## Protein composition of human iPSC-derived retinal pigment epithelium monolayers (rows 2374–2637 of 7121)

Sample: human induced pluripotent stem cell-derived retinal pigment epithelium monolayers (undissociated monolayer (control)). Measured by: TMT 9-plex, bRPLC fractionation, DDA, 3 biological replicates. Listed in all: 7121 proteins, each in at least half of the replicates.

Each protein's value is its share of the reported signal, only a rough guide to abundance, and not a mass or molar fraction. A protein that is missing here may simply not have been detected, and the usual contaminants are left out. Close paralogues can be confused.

| rank | gene | protein name | share (ppm) |
| --- | --- | --- | --- |
| 2374 | UBLCP1 | Ubiquitin-like domain-containing CTD phosphatase 1 | 93 |
| 2375 | MAVS | Mitochondrial antiviral-signaling protein | 93 |
| 2376 | GRSF1 | G-rich sequence factor 1 | 93 |
| 2377 | MSMO1 | Methylsterol monooxygenase 1 | 93 |
| 2378 | PPP6R1 | Serine/threonine-protein phosphatase 6 regulatory subunit 1 | 93 |
| 2379 | SEPTIN3 | Neuronal-specific septin-3 | 93 |
| 2380 | YKT6 | Synaptobrevin homolog YKT6 | 93 |
| 2381 | TMEM214 | Transmembrane protein 214 | 93 |
| 2382 | TAF15 | TATA-binding protein-associated factor 2N | 93 |
| 2383 | NUP188 | Nucleoporin NUP188 | 93 |
| 2384 | MRPS7 | Small ribosomal subunit protein uS7m | 93 |
| 2385 | SPTLC1 | Serine palmitoyltransferase 1 | 93 |
| 2386 | SMARCA1 | SWI/SNF-related matrix-associated actin-dependent regulator of chromatin subfamily A member 1 | 93 |
| 2387 | REPS1 | RalBP1-associated Eps domain-containing protein 1 | 93 |
| 2388 | SBF1 | Myotubularin-related protein 5 | 93 |
| 2389 | QKI | KH domain-containing RNA-binding protein QKI | 93 |
| 2390 | OBSL1 | Obscurin-like protein 1 | 93 |
| 2391 | DIPK2A | Divergent protein kinase domain 2A | 93 |
| 2392 | MAP7 | Ensconsin | 93 |
| 2393 | CHAMP1 | Chromosome alignment-maintaining phosphoprotein 1 | 92 |
| 2394 | MFN2 | Mitofusin-2 | 92 |
| 2395 | PDLIM4 | PDZ and LIM domain protein 4 | 92 |
| 2396 | PHF5A | PHD finger-like domain-containing protein 5A | 92 |
| 2397 | PALS2 | Protein PALS2 | 92 |
| 2398 | TSG101 | Tumor susceptibility gene 101 protein | 92 |
| 2399 | OGT | UDP-N-acetylglucosamine--peptide N-acetylglucosaminyltransferase 110 kDa subunit | 92 |
| 2400 | SIX3/SIX6 | Homeobox protein SIX3 | 92 |
| 2401 | PCDH7 | Protocadherin-7 | 92 |
| 2402 | SF3B6 | Splicing factor 3B subunit 6 | 92 |
| 2403 | NUP88 | Nuclear pore complex protein Nup88 | 92 |
| 2404 | MAP2K1 | Dual specificity mitogen-activated protein kinase kinase 1 | 92 |
| 2405 | RPL35 | Large ribosomal subunit protein uL29 | 92 |
| 2406 | EXOC5 | Exocyst complex component 5 | 92 |
| 2407 | SRGAP1 | SLIT-ROBO Rho GTPase-activating protein 1 | 92 |
| 2408 | AKAP8 | A-kinase anchor protein 8 | 92 |
| 2409 | FAM114A1 | Protein NOXP20 | 92 |
| 2410 | GALNT1 | Polypeptide N-acetylgalactosaminyltransferase 1 | 92 |
| 2411 | MRPL19 | Large ribosomal subunit protein bL19m | 92 |
| 2412 | MCM2 | DNA replication licensing factor MCM2 | 92 |
| 2413 | PPM1H | Protein phosphatase 1H | 92 |
| 2414 | CDS2 | Phosphatidate cytidylyltransferase 2 | 92 |
| 2415 | CDH1 | Cadherin-1 | 92 |
| 2416 | SNX12 | Sorting nexin-12 | 91 |
| 2417 | TRIM56 | E3 ubiquitin-protein ligase TRIM56 | 91 |
| 2418 | SLC15A4 | Solute carrier family 15 member 4 | 91 |
| 2419 | CELF1 | CUGBP Elav-like family member 1 | 91 |
| 2420 | NDUFS7 | NADH dehydrogenase [ubiquinone] iron-sulfur protein 7, mitochondrial | 91 |
| 2421 | ARIH1 | E3 ubiquitin-protein ligase ARIH1 | 91 |
| 2422 | BTD | Biotinidase | 91 |
| 2423 | AMDHD2 | N-acetylglucosamine-6-phosphate deacetylase | 91 |
| 2424 | OXR1 | Oxidation resistance protein 1 | 91 |
| 2425 | PRPF3 | U4/U6 small nuclear ribonucleoprotein Prp3 | 91 |
| 2426 | COX15 | Heme A synthase COX15 | 91 |
| 2427 | MYO1B | Unconventional myosin-Ib | 91 |
| 2428 | ACOT7 | Cytosolic acyl coenzyme A thioester hydrolase | 91 |
| 2429 | TMF1 | TATA element modulatory factor | 91 |
| 2430 | GATM | Glycine amidinotransferase, mitochondrial | 91 |
| 2431 | BCAP29 | B-cell receptor-associated protein 29 | 91 |
| 2432 | TMEM98 | Transmembrane protein 98 | 91 |
| 2433 | YBX1 | Y-box-binding protein 1 | 91 |
| 2434 | RTCA | RNA 3'-terminal phosphate cyclase | 91 |
| 2435 | ASNS | Asparagine synthetase [glutamine-hydrolyzing] | 90 |
| 2436 | TRAPPC2L | Trafficking protein particle complex subunit 2-like protein | 90 |
| 2437 | ATAD1 | Outer mitochondrial transmembrane helix translocase | 90 |
| 2438 | WARS2 | Tryptophan--tRNA ligase, mitochondrial | 90 |
| 2439 | CLTB | Clathrin light chain B | 90 |
| 2440 | BIRC6 | Dual E2 ubiquitin-conjugating enzyme/E3 ubiquitin-protein ligase BIRC6 | 90 |
| 2441 | CDK11B/CDK11A | Cyclin-dependent kinase 11B | 90 |
| 2442 | TMEM201 | Transmembrane protein 201 | 90 |
| 2443 | STRIP2 | Striatin-interacting protein 2 | 90 |
| 2444 | CRKL | Crk-like protein | 90 |
| 2445 | PPP2R5E | Serine/threonine-protein phosphatase 2A 56 kDa regulatory subunit epsilon isoform | 90 |
| 2446 | TBC1D15 | TBC1 domain family member 15 | 90 |
| 2447 | MIA2 | Melanoma inhibitory activity protein 2 | 90 |
| 2448 | GPD1L | Glycerol-3-phosphate dehydrogenase 1-like protein | 90 |
| 2449 | IFT74 | Intraflagellar transport protein 74 homolog | 90 |
| 2450 | KDM1A | Lysine-specific histone demethylase 1A | 90 |
| 2451 | PKN2 | Serine/threonine-protein kinase N2 | 90 |
| 2452 | MYDGF | Myeloid-derived growth factor | 90 |
| 2453 | NUP50 | Nuclear pore complex protein Nup50 | 90 |
| 2454 | TTC7B | Tetratricopeptide repeat protein 7B | 90 |
| 2455 | CYFIP2 | Cytoplasmic FMR1-interacting protein 2 | 90 |
| 2456 | UFD1 | Ubiquitin recognition factor in ER-associated degradation protein 1 | 90 |
| 2457 | MCM4 | DNA replication licensing factor MCM4 | 90 |
| 2458 | ZC3H11A | Zinc finger CCCH domain-containing protein 11A | 90 |
| 2459 | SRSF2 | Serine/arginine-rich splicing factor 2 | 89 |
| 2460 | SMAD2 | Mothers against decapentaplegic homolog 2 | 89 |
| 2461 | POLR2C | DNA-directed RNA polymerase II subunit RPB3 | 89 |
| 2462 | MARK2 | Serine/threonine-protein kinase MARK2 | 89 |
| 2463 | CSTF3 | Cleavage stimulation factor subunit 3 | 89 |
| 2464 | TPPP | Tubulin polymerization-promoting protein | 89 |
| 2465 | UBA3 | NEDD8-activating enzyme E1 catalytic subunit | 89 |
| 2466 | NMNAT3 | Nicotinamide/nicotinic acid mononucleotide adenylyltransferase 3 | 89 |
| 2467 | DHTKD1 | 2-oxoadipate dehydrogenase complex component E1 | 89 |
| 2468 | MIPEP | Mitochondrial intermediate peptidase | 89 |
| 2469 | TBC1D2B | TBC1 domain family member 2B | 89 |
| 2470 | FEN1 | Flap endonuclease 1 | 89 |
| 2471 | STK3 | Serine/threonine-protein kinase 3 | 89 |
| 2472 | GOLPH3 | Golgi phosphoprotein 3 | 89 |
| 2473 | PRKCD | Protein kinase C delta type | 89 |
| 2474 | UBE2D3/UBE2D2 | Ubiquitin-conjugating enzyme E2 D3 | 89 |
| 2475 | PAPSS1 | Bifunctional 3'-phosphoadenosine 5'-phosphosulfate synthase 1 | 89 |
| 2476 | ENAH | Protein enabled homolog | 89 |
| 2477 | B4GAT1 | Beta-1,4-glucuronyltransferase 1 | 89 |
| 2478 | DMXL2 | DmX-like protein 2 | 89 |
| 2479 | RABL6 | Rab-like protein 6 | 89 |
| 2480 | HLA-C | HLA class I histocompatibility antigen, C alpha chain | 88 |
| 2481 | EDF1 | Endothelial differentiation-related factor 1 | 88 |
| 2482 | RBM12 | RNA-binding protein 12 | 88 |
| 2483 | EIF3F | Eukaryotic translation initiation factor 3 subunit F | 88 |
| 2484 | TRAPPC8 | Trafficking protein particle complex subunit 8 | 88 |
| 2485 | EPHB2 | Ephrin type-B receptor 2 | 88 |
| 2486 | USE1 | Vesicle transport protein USE1 | 88 |
| 2487 | PTPRS | Receptor-type tyrosine-protein phosphatase S | 88 |
| 2488 | LMOD1 | Leiomodin-1 | 88 |
| 2489 | ZFYVE16 | Zinc finger FYVE domain-containing protein 16 | 88 |
| 2490 | FIP1L1 | Pre-mRNA 3'-end-processing factor FIP1 | 88 |
| 2491 | CNTNAP1 | Contactin-associated protein 1 | 88 |
| 2492 | HOMER3 | Homer protein homolog 3 | 88 |
| 2493 | TUBG1/TUBG2 | Tubulin gamma-1 chain | 88 |
| 2494 | PTPRD | Receptor-type tyrosine-protein phosphatase delta | 88 |
| 2495 | CLPB | Mitochondrial disaggregase | 88 |
| 2496 | PDE4DIP | Myomegalin | 87 |
| 2497 | ZNRD2 | Protein ZNRD2 | 87 |
| 2498 | RIC8A | Chaperone Ric-8A | 87 |
| 2499 | PDK3 | [Pyruvate dehydrogenase (acetyl-transferring)] kinase isozyme 3, mitochondrial | 87 |
| 2500 | NDC1 | Nucleoporin NDC1 | 87 |
| 2501 | PDPR | Pyruvate dehydrogenase phosphatase regulatory subunit, mitochondrial | 87 |
| 2502 | IAH1 | Isoamyl acetate-hydrolyzing esterase 1 homolog | 87 |
| 2503 | MRPL37 | Large ribosomal subunit protein mL37 | 87 |
| 2504 | RAB34 | Ras-related protein Rab-34 | 87 |
| 2505 | NEXN | Nexilin | 87 |
| 2506 | AGTRAP | Type-1 angiotensin II receptor-associated protein | 87 |
| 2507 | TRIM33 | E3 ubiquitin-protein ligase TRIM33 | 87 |
| 2508 | SRSF7 | Serine/arginine-rich splicing factor 7 | 87 |
| 2509 | TMTC3 | Protein O-mannosyl-transferase TMTC3 | 87 |
| 2510 | VIPAS39 | Spermatogenesis-defective protein 39 homolog | 87 |
| 2511 | HDDC3 | Guanosine-3',5'-bis(diphosphate) 3'-pyrophosphohydrolase MESH1 | 87 |
| 2512 | UBE3C | Ubiquitin-protein ligase E3C | 87 |
| 2513 | POGLUT2 | Protein O-glucosyltransferase 2 | 87 |
| 2514 | CALML4 | Calmodulin-like protein 4 | 87 |
| 2515 | ATP6AP1 | V-type proton ATPase subunit S1 | 87 |
| 2516 | COL1A1 | Collagen alpha-1(I) chain | 87 |
| 2517 | SMCHD1 | Structural maintenance of chromosomes flexible hinge domain-containing protein 1 | 87 |
| 2518 | NDUFB4 | NADH dehydrogenase [ubiquinone] 1 beta subcomplex subunit 4 | 87 |
| 2519 | NT5DC2 | 5'-nucleotidase domain-containing protein 2 | 87 |
| 2520 | ACYP1 | Acylphosphatase-1 | 87 |
| 2521 | UBE2L3 | Ubiquitin-conjugating enzyme E2 L3 | 87 |
| 2522 | P2RX4 | P2X purinoceptor 4 | 87 |
| 2523 | REXO2 | Oligoribonuclease, mitochondrial | 86 |
| 2524 | ARFIP1 | Arfaptin-1 | 86 |
| 2525 | DUT | Deoxyuridine 5'-triphosphate nucleotidohydrolase, mitochondrial | 86 |
| 2526 | VASP | Vasodilator-stimulated phosphoprotein | 86 |
| 2527 | TUBB3 | Tubulin beta-3 chain | 86 |
| 2528 | TRA2A | Transformer-2 protein homolog alpha | 86 |
| 2529 | CRABP2 | Cellular retinoic acid-binding protein 2 | 86 |
| 2530 | CLASP1 | CLIP-associating protein 1 | 86 |
| 2531 | MAPK3 | Mitogen-activated protein kinase 3 | 86 |
| 2532 | ITIH5 | Inter-alpha-trypsin inhibitor heavy chain H5 | 86 |
| 2533 | ACBD5 | Acyl-CoA-binding domain-containing protein 5 | 86 |
| 2534 | RAD21 | Double-strand-break repair protein rad21 homolog | 86 |
| 2535 | GOLGA5 | Golgin subfamily A member 5 | 86 |
| 2536 | THOC1 | THO complex subunit 1 | 85 |
| 2537 | RHOG | Rho-related GTP-binding protein RhoG | 85 |
| 2538 | SESN3 | Sestrin-3 | 85 |
| 2539 | APOO | MICOS complex subunit MIC26 | 85 |
| 2540 | TANC1 | Protein TANC1 | 85 |
| 2541 | FDX1 | Adrenodoxin, mitochondrial | 85 |
| 2542 | PON2 | Serum paraoxonase/arylesterase 2 | 85 |
| 2543 | TXLNG | Gamma-taxilin | 85 |
| 2544 | AAK1 | AP2-associated protein kinase 1 | 85 |
| 2545 | RPS21 | Small ribosomal subunit protein eS21 | 85 |
| 2546 | HS2ST1 | Heparan sulfate 2-O-sulfotransferase 1 | 85 |
| 2547 | DTD1 | D-aminoacyl-tRNA deacylase 1 | 85 |
| 2548 | SSR3 | Translocon-associated protein subunit gamma | 85 |
| 2549 | MRPL47 | Large ribosomal subunit protein uL29m | 85 |
| 2550 | MRPS22 | Small ribosomal subunit protein mS22 | 85 |
| 2551 | MRPS27 | Small ribosomal subunit protein mS27 | 85 |
| 2552 | AS3MT | Arsenite methyltransferase | 85 |
| 2553 | CLPP | ATP-dependent Clp protease proteolytic subunit, mitochondrial | 84 |
| 2554 | ABLIM1 | Actin-binding LIM protein 1 | 84 |
| 2555 | DNMT1 | DNA (cytosine-5)-methyltransferase 1 | 84 |
| 2556 | TRAPPC3 | Trafficking protein particle complex subunit 3 | 84 |
| 2557 | NDUFAF7 | Protein arginine methyltransferase NDUFAF7, mitochondrial | 84 |
| 2558 | ARFGEF3 | Brefeldin A-inhibited guanine nucleotide-exchange protein 3 | 84 |
| 2559 | PTGES2 | Prostaglandin E synthase 2 | 84 |
| 2560 | PEX14 | Peroxisomal membrane protein PEX14 | 84 |
| 2561 | VPS39 | Vam6/Vps39-like protein | 84 |
| 2562 | MAD1L1 | Mitotic spindle assembly checkpoint protein MAD1 | 84 |
| 2563 | EHD3 | EH domain-containing protein 3 | 84 |
| 2564 | IGF2BP1 | Insulin-like growth factor 2 mRNA-binding protein 1 | 84 |
| 2565 | RRP12 | RRP12-like protein | 84 |
| 2566 | EMD | Emerin | 84 |
| 2567 | ASCC3 | Activating signal cointegrator 1 complex subunit 3 | 84 |
| 2568 | GFUS | GDP-L-fucose synthase | 84 |
| 2569 | TBCE | Tubulin-specific chaperone E | 84 |
| 2570 | SEL1L | Protein sel-1 homolog 1 | 83 |
| 2571 | CES1 | Liver carboxylesterase 1 | 83 |
| 2572 | PIP4P2 | Type 2 phosphatidylinositol 4,5-bisphosphate 4-phosphatase | 83 |
| 2573 | SNRPA | U1 small nuclear ribonucleoprotein A | 83 |
| 2574 | PM20D2 | Xaa-Arg dipeptidase | 83 |
| 2575 | OSGEP | tRNA N6-adenosine threonylcarbamoyltransferase | 83 |
| 2576 | SLC30A9 | Proton-coupled zinc antiporter SLC30A9, mitochondrial | 83 |
| 2577 | MTPN | Myotrophin | 83 |
| 2578 | PAPOLA | Poly(A) polymerase alpha | 83 |
| 2579 | TMX3 | Protein disulfide-isomerase TMX3 | 83 |
| 2580 | ANP32B | Acidic leucine-rich nuclear phosphoprotein 32 family member B | 83 |
| 2581 | PIK3R4 | Phosphoinositide 3-kinase regulatory subunit 4 | 83 |
| 2582 | DMAP1 | DNA methyltransferase 1-associated protein 1 | 83 |
| 2583 | RPS6KA1 | Ribosomal protein S6 kinase alpha-1 | 83 |
| 2584 | CAND2 | Cullin-associated NEDD8-dissociated protein 2 | 83 |
| 2585 | NUBP2 | Cytosolic Fe-S cluster assembly factor NUBP2 | 83 |
| 2586 | BCO1 | Beta,beta-carotene 15,15'-dioxygenase | 82 |
| 2587 | JPT2 | Jupiter microtubule associated homolog 2 | 82 |
| 2588 | HSD17B7 | 3-keto-steroid reductase/17-beta-hydroxysteroid dehydrogenase 7 | 82 |
| 2589 | RBM15 | RNA-binding protein 15 | 82 |
| 2590 | BCS1L | Mitochondrial chaperone BCS1 | 82 |
| 2591 | ERI3 | ERI1 exoribonuclease 3 | 82 |
| 2592 | RAB4A | Ras-related protein Rab-4A | 82 |
| 2593 | HSD17B11 | Estradiol 17-beta-dehydrogenase 11 | 82 |
| 2594 | SPAG7 | Sperm-associated antigen 7 | 82 |
| 2595 | WBP2 | WW domain-binding protein 2 | 82 |
| 2596 | MTIF2 | Translation initiation factor IF-2, mitochondrial | 82 |
| 2597 | UAP1 | UDP-N-acetylhexosamine pyrophosphorylase | 82 |
| 2598 | SNX30 | Sorting nexin-30 | 82 |
| 2599 | LANCL1 | Glutathione S-transferase LANCL1 | 82 |
| 2600 | TMED1 | Transmembrane emp24 domain-containing protein 1 | 82 |
| 2601 | UTP14A | U3 small nucleolar RNA-associated protein 14 homolog A | 82 |
| 2602 | RBM47 | RNA-binding protein 47 | 82 |
| 2603 | CAMLG | Guided entry of tail-anchored proteins factor CAMLG | 82 |
| 2604 | FXR2 | RNA-binding protein FXR2 | 82 |
| 2605 | PALMD | Palmdelphin | 82 |
| 2606 | GUK1 | Guanylate kinase | 82 |
| 2607 | SPCS3 | Signal peptidase complex subunit 3 | 82 |
| 2608 | VPS33B | Vacuolar protein sorting-associated protein 33B | 82 |
| 2609 | UBR5 | E3 ubiquitin-protein ligase UBR5 | 81 |
| 2610 | ATP6V1F | V-type proton ATPase subunit F | 81 |
| 2611 | TUSC3 | Dolichyl-diphosphooligosaccharide--protein glycosyltransferase subunit TUSC3 | 81 |
| 2612 | ATP5F1D | ATP synthase F(1) complex subunit delta, mitochondrial | 81 |
| 2613 | ZCCHC3 | Zinc finger CCHC domain-containing protein 3 | 81 |
| 2614 | NDUFB5 | NADH dehydrogenase [ubiquinone] 1 beta subcomplex subunit 5, mitochondrial | 81 |
| 2615 | DOCK1 | Dedicator of cytokinesis protein 1 | 81 |
| 2616 | PACS1 | Phosphofurin acidic cluster sorting protein 1 | 81 |
| 2617 | MRPL21 | Large ribosomal subunit protein bL21m | 81 |
| 2618 | SSR4 | Translocon-associated protein subunit delta | 81 |
| 2619 | NUBPL | Iron-sulfur cluster transfer protein NUBPL | 81 |
| 2620 | EXOC8 | Exocyst complex component 8 | 81 |
| 2621 | MTA2 | Metastasis-associated protein MTA2 | 81 |
| 2622 | SSR1 | Translocon-associated protein subunit alpha | 81 |
| 2623 | PRSS33 | Serine protease 33 | 81 |
| 2624 | PDHX | Pyruvate dehydrogenase protein X component, mitochondrial | 81 |
| 2625 | SURF4 | Surfeit locus protein 4 | 81 |
| 2626 | OXA1L | Mitochondrial inner membrane protein OXA1L | 80 |
| 2627 | PAIP1 | Polyadenylate-binding protein-interacting protein 1 | 80 |
| 2628 | ISOC2 | Isochorismatase domain-containing protein 2 | 80 |
| 2629 | COG2 | Conserved oligomeric Golgi complex subunit 2 | 80 |
| 2630 | DNAJB12 | DnaJ homolog subfamily B member 12 | 80 |
| 2631 | GGCX | Vitamin K-dependent gamma-carboxylase | 80 |
| 2632 | DDX47 | Probable ATP-dependent RNA helicase DDX47 | 80 |
| 2633 | MCM6 | DNA replication licensing factor MCM6 | 80 |
| 2634 | P4HTM | Transmembrane prolyl 4-hydroxylase | 80 |
| 2635 | LDLR | Low-density lipoprotein receptor | 80 |
| 2636 | RAB10 | Ras-related protein Rab-10 | 80 |
| 2637 | VPS28 | Vacuolar protein sorting-associated protein 28 homolog | 80 |